**APZ42_020702, Alpha-mannosidase in Daphnia magna**

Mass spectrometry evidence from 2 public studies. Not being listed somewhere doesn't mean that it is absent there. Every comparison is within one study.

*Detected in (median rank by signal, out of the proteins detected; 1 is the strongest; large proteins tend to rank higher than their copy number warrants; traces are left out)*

  gut	no. 600 of 5000 (1 study)
  whole organism	no. 1000 of 2300 (1 study)
  whole body	no. 1600 of 4400 (1 study)